**Homo sapiens NICN1 (Nicolin-1)**

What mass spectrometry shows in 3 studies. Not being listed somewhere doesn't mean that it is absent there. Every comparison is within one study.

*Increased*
- human hiPSC-derived Ngn2-induced neurons vs human hiPSCs; Ngn2-induced neurons (18 days) vs hiPSCs: 30× (n=2)
- human iPSC-derived cells carrying doxycycline-inducible NGN2, cultured feeder-free; day 14 of neuronal induction vs undifferentiated iPSCs: quantified only in Day 14 neurons (n=3)

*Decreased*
- human A549 cells; influenza A virus infection (18 h) vs mock: quantified only in mock (n=3)